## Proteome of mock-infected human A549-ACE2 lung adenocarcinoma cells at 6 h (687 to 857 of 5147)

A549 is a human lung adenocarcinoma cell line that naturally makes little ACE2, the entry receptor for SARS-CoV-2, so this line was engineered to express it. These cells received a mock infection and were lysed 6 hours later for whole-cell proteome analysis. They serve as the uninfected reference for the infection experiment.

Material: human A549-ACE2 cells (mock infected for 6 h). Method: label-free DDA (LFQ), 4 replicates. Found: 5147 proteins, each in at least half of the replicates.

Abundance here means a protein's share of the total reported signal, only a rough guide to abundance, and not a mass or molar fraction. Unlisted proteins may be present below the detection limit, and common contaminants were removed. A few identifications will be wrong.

{"rank": 687, "gene": "S100A11", "protein_id": "P31949", "share (%)": 0.024, "seen_in": "4/4"}
{"rank": 688, "gene": "TTLL12", "protein_id": "Q14166", "share (%)": 0.024, "seen_in": "4/4"}
{"rank": 689, "gene": "SRP72", "protein_id": "O76094", "share (%)": 0.023, "seen_in": "4/4"}
{"rank": 690, "gene": "EDF1", "protein_id": "O60869", "share (%)": 0.023, "seen_in": "4/4"}
{"rank": 691, "gene": "IARS2", "protein_id": "Q9NSE4", "share (%)": 0.023, "seen_in": "4/4"}
{"rank": 692, "gene": "BZW2", "protein_id": "Q9Y6E2", "share (%)": 0.023, "seen_in": "4/4"}
{"rank": 693, "gene": "DEK", "protein_id": "P35659", "share (%)": 0.023, "seen_in": "4/4"}
{"rank": 694, "gene": "EIF1AX/EIF1AY", "protein_id": "P47813", "share (%)": 0.023, "seen_in": "4/4"}
{"rank": 695, "gene": "CDKN2A", "protein_id": "P42771", "share (%)": 0.023, "seen_in": "4/4"}
{"rank": 696, "gene": "PSMD6", "protein_id": "Q15008", "share (%)": 0.023, "seen_in": "4/4"}
{"rank": 697, "gene": "PFKP", "protein_id": "Q01813", "share (%)": 0.023, "seen_in": "4/4"}
{"rank": 698, "gene": "IDH3A", "protein_id": "P50213", "share (%)": 0.023, "seen_in": "4/4"}
{"rank": 699, "gene": "CTNNA1", "protein_id": "P35221", "share (%)": 0.023, "seen_in": "4/4"}
{"rank": 700, "gene": "DCTN2", "protein_id": "Q13561", "share (%)": 0.023, "seen_in": "4/4"}
{"rank": 701, "gene": "PABPC4", "protein_id": "Q13310", "share (%)": 0.023, "seen_in": "4/4"}
{"rank": 702, "gene": "GSTO1", "protein_id": "P78417", "share (%)": 0.023, "seen_in": "4/4"}
{"rank": 703, "gene": "CYB5B", "protein_id": "O43169", "share (%)": 0.023, "seen_in": "4/4"}
{"rank": 704, "gene": "USP14", "protein_id": "P54578", "share (%)": 0.023, "seen_in": "4/4"}
{"rank": 705, "gene": "SAR1A", "protein_id": "Q9NR31", "share (%)": 0.023, "seen_in": "4/4"}
{"rank": 706, "gene": "HTATSF1", "protein_id": "O43719", "share (%)": 0.023, "seen_in": "4/4"}
{"rank": 707, "gene": "DNAJC7", "protein_id": "Q99615", "share (%)": 0.023, "seen_in": "4/4"}
{"rank": 708, "gene": "CKMT1A", "protein_id": "P12532", "share (%)": 0.023, "seen_in": "4/4"}
{"rank": 709, "gene": "FAU", "protein_id": "P62861", "share (%)": 0.022, "seen_in": "4/4"}
{"rank": 710, "gene": "YWHAH", "protein_id": "Q04917", "share (%)": 0.022, "seen_in": "4/4"}
{"rank": 711, "gene": "TRIM4", "protein_id": "Q9C037", "share (%)": 0.022, "seen_in": "3/4"}
{"rank": 712, "gene": "UBTF", "protein_id": "P17480", "share (%)": 0.022, "seen_in": "4/4"}
{"rank": 713, "gene": "GNB1", "protein_id": "P62873", "share (%)": 0.022, "seen_in": "4/4"}
{"rank": 714, "gene": "EWSR1", "protein_id": "Q01844", "share (%)": 0.022, "seen_in": "4/4"}
{"rank": 715, "gene": "ECPAS", "protein_id": "Q5VYK3", "share (%)": 0.022, "seen_in": "4/4"}
{"rank": 716, "gene": "CIAPIN1", "protein_id": "Q6FI81", "share (%)": 0.022, "seen_in": "4/4"}
{"rank": 717, "gene": "DNM2", "protein_id": "P50570", "share (%)": 0.022, "seen_in": "4/4"}
{"rank": 718, "gene": "TXLNA", "protein_id": "P40222", "share (%)": 0.022, "seen_in": "4/4"}
{"rank": 719, "gene": "GRPEL1", "protein_id": "Q9HAV7", "share (%)": 0.022, "seen_in": "4/4"}
{"rank": 720, "gene": "BLVRB", "protein_id": "P30043", "share (%)": 0.022, "seen_in": "4/4"}
{"rank": 721, "gene": "CPSF6", "protein_id": "Q16630", "share (%)": 0.022, "seen_in": "4/4"}
{"rank": 722, "gene": "RPA1", "protein_id": "P27694", "share (%)": 0.022, "seen_in": "4/4"}
{"rank": 723, "gene": "DIAPH1", "protein_id": "O60610", "share (%)": 0.022, "seen_in": "4/4"}
{"rank": 724, "gene": "SRSF9", "protein_id": "Q13242", "share (%)": 0.022, "seen_in": "4/4"}
{"rank": 725, "gene": "NUP205", "protein_id": "Q92621", "share (%)": 0.022, "seen_in": "4/4"}
{"rank": 726, "gene": "COPS4", "protein_id": "Q9BT78", "share (%)": 0.022, "seen_in": "4/4"}
{"rank": 727, "gene": "KPNA6", "protein_id": "O60684", "share (%)": 0.022, "seen_in": "4/4"}
{"rank": 728, "gene": "SNRPB2", "protein_id": "P08579", "share (%)": 0.022, "seen_in": "4/4"}
{"rank": 729, "gene": "ATP6V1A", "protein_id": "P38606", "share (%)": 0.022, "seen_in": "4/4"}
{"rank": 730, "gene": "SRSF6", "protein_id": "Q13247", "share (%)": 0.022, "seen_in": "4/4"}
{"rank": 731, "gene": "PSMD8", "protein_id": "P48556", "share (%)": 0.022, "seen_in": "4/4"}
{"rank": 732, "gene": "ACTR2", "protein_id": "P61160", "share (%)": 0.021, "seen_in": "4/4"}
{"rank": 733, "gene": "UBE2V2", "protein_id": "Q15819", "share (%)": 0.021, "seen_in": "4/4"}
{"rank": 734, "gene": "NARS1", "protein_id": "O43776", "share (%)": 0.021, "seen_in": "4/4"}
{"rank": 735, "gene": "CNN3", "protein_id": "Q15417", "share (%)": 0.021, "seen_in": "4/4"}
{"rank": 736, "gene": "RPL38", "protein_id": "P63173", "share (%)": 0.021, "seen_in": "4/4"}
{"rank": 737, "gene": "UBE2M", "protein_id": "P61081", "share (%)": 0.021, "seen_in": "4/4"}
{"rank": 738, "gene": "DBN1", "protein_id": "Q16643", "share (%)": 0.021, "seen_in": "4/4"}
{"rank": 739, "gene": "SNU13", "protein_id": "P55769", "share (%)": 0.021, "seen_in": "4/4"}
{"rank": 740, "gene": "SEPTIN9", "protein_id": "Q9UHD8", "share (%)": 0.021, "seen_in": "4/4"}
{"rank": 741, "gene": "ATXN10", "protein_id": "Q9UBB4", "share (%)": 0.021, "seen_in": "4/4"}
{"rank": 742, "gene": "CDC5L", "protein_id": "Q99459", "share (%)": 0.021, "seen_in": "4/4"}
{"rank": 743, "gene": "PSME1", "protein_id": "Q06323", "share (%)": 0.021, "seen_in": "4/4"}
{"rank": 744, "gene": "ERP44", "protein_id": "Q9BS26", "share (%)": 0.021, "seen_in": "4/4"}
{"rank": 745, "gene": "PSMA4", "protein_id": "P25789", "share (%)": 0.021, "seen_in": "4/4"}
{"rank": 746, "gene": "DNMT1", "protein_id": "P26358", "share (%)": 0.021, "seen_in": "4/4"}
{"rank": 747, "gene": "PRPF6", "protein_id": "O94906", "share (%)": 0.021, "seen_in": "4/4"}
{"rank": 748, "gene": "BAZ1B", "protein_id": "Q9UIG0", "share (%)": 0.02, "seen_in": "4/4"}
{"rank": 749, "gene": "PSAP", "protein_id": "P07602", "share (%)": 0.02, "seen_in": "4/4"}
{"rank": 750, "gene": "U2SURP", "protein_id": "O15042", "share (%)": 0.02, "seen_in": "4/4"}
{"rank": 751, "gene": "TRA2B", "protein_id": "P62995", "share (%)": 0.02, "seen_in": "4/4"}
{"rank": 752, "gene": "CUL4B", "protein_id": "Q13620", "share (%)": 0.02, "seen_in": "4/4"}
{"rank": 753, "gene": "HNRNPUL2", "protein_id": "Q1KMD3", "share (%)": 0.02, "seen_in": "4/4"}
{"rank": 754, "gene": "LGALS1", "protein_id": "P09382", "share (%)": 0.02, "seen_in": "4/4"}
{"rank": 755, "gene": "EIF3H", "protein_id": "O15372", "share (%)": 0.02, "seen_in": "4/4"}
{"rank": 756, "gene": "PYCR1", "protein_id": "P32322", "share (%)": 0.02, "seen_in": "4/4"}
{"rank": 757, "gene": "EPB41L2", "protein_id": "O43491", "share (%)": 0.02, "seen_in": "4/4"}
{"rank": 758, "gene": "HMGN1", "protein_id": "P05114", "share (%)": 0.02, "seen_in": "4/4"}
{"rank": 759, "gene": "FDPS", "protein_id": "P14324", "share (%)": 0.02, "seen_in": "4/4"}
{"rank": 760, "gene": "CPNE3", "protein_id": "O75131", "share (%)": 0.02, "seen_in": "4/4"}
{"rank": 761, "gene": "PITPNB", "protein_id": "P48739", "share (%)": 0.02, "seen_in": "4/4"}
{"rank": 762, "gene": "RPL35", "protein_id": "P42766", "share (%)": 0.02, "seen_in": "4/4"}
{"rank": 763, "gene": "ATP5PO", "protein_id": "P48047", "share (%)": 0.02, "seen_in": "4/4"}
{"rank": 764, "gene": "STMN1", "protein_id": "P16949", "share (%)": 0.02, "seen_in": "4/4"}
{"rank": 765, "gene": "ACIN1", "protein_id": "Q9UKV3", "share (%)": 0.02, "seen_in": "4/4"}
{"rank": 766, "gene": "ELAC2", "protein_id": "Q9BQ52", "share (%)": 0.02, "seen_in": "4/4"}
{"rank": 767, "gene": "SNW1", "protein_id": "Q13573", "share (%)": 0.02, "seen_in": "4/4"}
{"rank": 768, "gene": "ELOC", "protein_id": "Q15369", "share (%)": 0.02, "seen_in": "4/4"}
{"rank": 769, "gene": "NOMO2/NOMO3", "protein_id": "Q5JPE7", "share (%)": 0.02, "seen_in": "4/4"}
{"rank": 770, "gene": "HAT1", "protein_id": "O14929", "share (%)": 0.02, "seen_in": "4/4"}
{"rank": 771, "gene": "HSPA4L", "protein_id": "O95757", "share (%)": 0.02, "seen_in": "4/4"}
{"rank": 772, "gene": "LYAR", "protein_id": "Q9NX58", "share (%)": 0.02, "seen_in": "4/4"}
{"rank": 773, "gene": "MSH2", "protein_id": "P43246", "share (%)": 0.02, "seen_in": "4/4"}
{"rank": 774, "gene": "SF1", "protein_id": "Q15637", "share (%)": 0.02, "seen_in": "4/4"}
{"rank": 775, "gene": "CCAR2", "protein_id": "Q8N163", "share (%)": 0.02, "seen_in": "4/4"}
{"rank": 776, "gene": "VDAC3", "protein_id": "Q9Y277", "share (%)": 0.02, "seen_in": "4/4"}
{"rank": 777, "gene": "FSCN1", "protein_id": "Q16658", "share (%)": 0.02, "seen_in": "4/4"}
{"rank": 778, "gene": "CLUH", "protein_id": "O75153", "share (%)": 0.02, "seen_in": "4/4"}
{"rank": 779, "gene": "SRP54", "protein_id": "P61011", "share (%)": 0.02, "seen_in": "4/4"}
{"rank": 780, "gene": "AKAP12", "protein_id": "Q02952", "share (%)": 0.02, "seen_in": "4/4"}
{"rank": 781, "gene": "SRP14", "protein_id": "P37108", "share (%)": 0.02, "seen_in": "4/4"}
{"rank": 782, "gene": "TUBA1C", "protein_id": "Q9BQE3", "share (%)": 0.02, "seen_in": "4/4"}
{"rank": 783, "gene": "CNBP", "protein_id": "P62633", "share (%)": 0.02, "seen_in": "4/4"}
{"rank": 784, "gene": "PSMB4", "protein_id": "P28070", "share (%)": 0.019, "seen_in": "4/4"}
{"rank": 785, "gene": "SLC25A11", "protein_id": "Q02978", "share (%)": 0.019, "seen_in": "4/4"}
{"rank": 786, "gene": "YBX3", "protein_id": "P16989", "share (%)": 0.019, "seen_in": "4/4"}
{"rank": 787, "gene": "RPL36", "protein_id": "Q9Y3U8", "share (%)": 0.019, "seen_in": "4/4"}
{"rank": 788, "gene": "RRP1B", "protein_id": "Q14684", "share (%)": 0.019, "seen_in": "4/4"}
{"rank": 789, "gene": "TIMM13", "protein_id": "Q9Y5L4", "share (%)": 0.019, "seen_in": "4/4"}
{"rank": 790, "gene": "UNC45A", "protein_id": "Q9H3U1", "share (%)": 0.019, "seen_in": "4/4"}
{"rank": 791, "gene": "CLNS1A", "protein_id": "P54105", "share (%)": 0.019, "seen_in": "4/4"}
{"rank": 792, "gene": "TOMM70", "protein_id": "O94826", "share (%)": 0.019, "seen_in": "4/4"}
{"rank": 793, "gene": "YTHDF2", "protein_id": "Q9Y5A9", "share (%)": 0.019, "seen_in": "4/4"}
{"rank": 794, "gene": "USO1", "protein_id": "O60763", "share (%)": 0.019, "seen_in": "4/4"}
{"rank": 795, "gene": "PSMB5", "protein_id": "P28074", "share (%)": 0.019, "seen_in": "4/4"}
{"rank": 796, "gene": "SEPTIN7", "protein_id": "Q16181", "share (%)": 0.019, "seen_in": "4/4"}
{"rank": 797, "gene": "TPM4", "protein_id": "P67936", "share (%)": 0.019, "seen_in": "4/4"}
{"rank": 798, "gene": "SOD2", "protein_id": "P04179", "share (%)": 0.019, "seen_in": "4/4"}
{"rank": 799, "gene": "PSMB2", "protein_id": "P49721", "share (%)": 0.019, "seen_in": "4/4"}
{"rank": 800, "gene": "MRI1", "protein_id": "Q9BV20", "share (%)": 0.019, "seen_in": "4/4"}
{"rank": 801, "gene": "SEC31A", "protein_id": "O94979", "share (%)": 0.019, "seen_in": "4/4"}
{"rank": 802, "gene": "SAP18", "protein_id": "O00422", "share (%)": 0.019, "seen_in": "4/4"}
{"rank": 803, "gene": "HNRNPUL1", "protein_id": "Q9BUJ2", "share (%)": 0.019, "seen_in": "4/4"}
{"rank": 804, "gene": "PPP5C", "protein_id": "P53041", "share (%)": 0.019, "seen_in": "4/4"}
{"rank": 805, "gene": "MTHFD1L", "protein_id": "Q6UB35", "share (%)": 0.019, "seen_in": "4/4"}
{"rank": 806, "gene": "THRAP3", "protein_id": "Q9Y2W1", "share (%)": 0.019, "seen_in": "4/4"}
{"rank": 807, "gene": "CYB5R3", "protein_id": "P00387", "share (%)": 0.019, "seen_in": "4/4"}
{"rank": 808, "gene": "AIMP1", "protein_id": "Q12904", "share (%)": 0.019, "seen_in": "4/4"}
{"rank": 809, "gene": "BRIX1", "protein_id": "Q8TDN6", "share (%)": 0.019, "seen_in": "4/4"}
{"rank": 810, "gene": "FHL1", "protein_id": "Q13642", "share (%)": 0.019, "seen_in": "4/4"}
{"rank": 811, "gene": "TMED10", "protein_id": "P49755", "share (%)": 0.019, "seen_in": "4/4"}
{"rank": 812, "gene": "TFG", "protein_id": "Q92734", "share (%)": 0.019, "seen_in": "4/4"}
{"rank": 813, "gene": "NANS", "protein_id": "Q9NR45", "share (%)": 0.019, "seen_in": "4/4"}
{"rank": 814, "gene": "KPNA3", "protein_id": "O00505", "share (%)": 0.019, "seen_in": "4/4"}
{"rank": 815, "gene": "GRSF1", "protein_id": "Q12849", "share (%)": 0.019, "seen_in": "4/4"}
{"rank": 816, "gene": "S100A4", "protein_id": "P26447", "share (%)": 0.019, "seen_in": "4/4"}
{"rank": 817, "gene": "RAP1B/RAP1BL", "protein_id": "P61224", "share (%)": 0.019, "seen_in": "4/4"}
{"rank": 818, "gene": "PDHA1", "protein_id": "P08559", "share (%)": 0.018, "seen_in": "4/4"}
{"rank": 819, "gene": "ANXA11", "protein_id": "P50995", "share (%)": 0.018, "seen_in": "4/4"}
{"rank": 820, "gene": "SMU1", "protein_id": "Q2TAY7", "share (%)": 0.018, "seen_in": "4/4"}
{"rank": 821, "gene": "SNRPG/SNRPGP15", "protein_id": "P62308", "share (%)": 0.018, "seen_in": "4/4"}
{"rank": 822, "gene": "TOMM40", "protein_id": "O96008", "share (%)": 0.018, "seen_in": "4/4"}
{"rank": 823, "gene": "EEF1E1", "protein_id": "O43324", "share (%)": 0.018, "seen_in": "4/4"}
{"rank": 824, "gene": "RAB5C", "protein_id": "P51148", "share (%)": 0.018, "seen_in": "4/4"}
{"rank": 825, "gene": "KIF11", "protein_id": "P52732", "share (%)": 0.018, "seen_in": "4/4"}
{"rank": 826, "gene": "TIMM44", "protein_id": "O43615", "share (%)": 0.018, "seen_in": "4/4"}
{"rank": 827, "gene": "UROD", "protein_id": "P06132", "share (%)": 0.018, "seen_in": "4/4"}
{"rank": 828, "gene": "GRHPR", "protein_id": "Q9UBQ7", "share (%)": 0.018, "seen_in": "4/4"}
{"rank": 829, "gene": "TBCB", "protein_id": "Q99426", "share (%)": 0.018, "seen_in": "4/4"}
{"rank": 830, "gene": "DLAT", "protein_id": "P10515", "share (%)": 0.018, "seen_in": "4/4"}
{"rank": 831, "gene": "ALDOC", "protein_id": "P09972", "share (%)": 0.018, "seen_in": "4/4"}
{"rank": 832, "gene": "ATP1B3", "protein_id": "P54709", "share (%)": 0.018, "seen_in": "4/4"}
{"rank": 833, "gene": "STUB1", "protein_id": "Q9UNE7", "share (%)": 0.018, "seen_in": "4/4"}
{"rank": 834, "gene": "KIFC1", "protein_id": "Q9BW19", "share (%)": 0.018, "seen_in": "4/4"}
{"rank": 835, "gene": "ZNF326", "protein_id": "Q5BKZ1", "share (%)": 0.018, "seen_in": "4/4"}
{"rank": 836, "gene": "CAPNS1", "protein_id": "P04632", "share (%)": 0.018, "seen_in": "4/4"}
{"rank": 837, "gene": "DDX19A", "protein_id": "Q9NUU7", "share (%)": 0.018, "seen_in": "4/4"}
{"rank": 838, "gene": "COPS3", "protein_id": "Q9UNS2", "share (%)": 0.018, "seen_in": "4/4"}
{"rank": 839, "gene": "MAGOHB", "protein_id": "Q96A72", "share (%)": 0.018, "seen_in": "4/4"}
{"rank": 840, "gene": "COX5B", "protein_id": "P10606", "share (%)": 0.018, "seen_in": "4/4"}
{"rank": 841, "gene": "CENPP", "protein_id": "Q6IPU0", "share (%)": 0.018, "seen_in": "2/4"}
{"rank": 842, "gene": "ALDH7A1", "protein_id": "P49419", "share (%)": 0.018, "seen_in": "4/4"}
{"rank": 843, "gene": "LETM1", "protein_id": "O95202", "share (%)": 0.018, "seen_in": "4/4"}
{"rank": 844, "gene": "PABPN1/BCL2L2", "protein_id": "Q86U42", "share (%)": 0.018, "seen_in": "4/4"}
{"rank": 845, "gene": "DBI", "protein_id": "P07108", "share (%)": 0.018, "seen_in": "4/4"}
{"rank": 846, "gene": "EIF6", "protein_id": "P56537", "share (%)": 0.018, "seen_in": "4/4"}
{"rank": 847, "gene": "SLC1A5", "protein_id": "Q15758", "share (%)": 0.018, "seen_in": "4/4"}
{"rank": 848, "gene": "DAZAP1", "protein_id": "Q96EP5", "share (%)": 0.018, "seen_in": "4/4"}
{"rank": 849, "gene": "UBXN1", "protein_id": "Q04323", "share (%)": 0.018, "seen_in": "4/4"}
{"rank": 850, "gene": "SON", "protein_id": "P18583", "share (%)": 0.018, "seen_in": "4/4"}
{"rank": 851, "gene": "PSMB3", "protein_id": "P49720", "share (%)": 0.018, "seen_in": "4/4"}
{"rank": 852, "gene": "PFDN2", "protein_id": "Q9UHV9", "share (%)": 0.018, "seen_in": "4/4"}
{"rank": 853, "gene": "SNRPF", "protein_id": "P62306", "share (%)": 0.018, "seen_in": "4/4"}
{"rank": 854, "gene": "VBP1", "protein_id": "P61758", "share (%)": 0.018, "seen_in": "4/4"}
{"rank": 855, "gene": "RTN4", "protein_id": "Q9NQC3", "share (%)": 0.018, "seen_in": "4/4"}
{"rank": 856, "gene": "HMGB2", "protein_id": "P26583", "share (%)": 0.018, "seen_in": "4/4"}
{"rank": 857, "gene": "CSNK2B", "protein_id": "P67870", "share (%)": 0.018, "seen_in": "4/4"}